## nrdR Transcriptional repressor NrdR, Mycobacterium tuberculosis

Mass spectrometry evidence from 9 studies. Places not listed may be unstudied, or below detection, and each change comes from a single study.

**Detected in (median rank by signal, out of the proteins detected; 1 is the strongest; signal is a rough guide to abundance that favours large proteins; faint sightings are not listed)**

- cultured cells [#950 of 2100 (9 studies, middle half 680 to 980)]

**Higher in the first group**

- Mycobacterium tuberculosis H37Ra cells grown in 7H9 medium with OADC | corramycin (0.125x MIC, 5 d) vs DMSO | 1.6x (n=4)

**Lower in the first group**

- Mycobacterium tuberculosis H37Rv cultures in Sauton's medium | zinc-limited vs zinc-replete medium | 2.3x (n=3)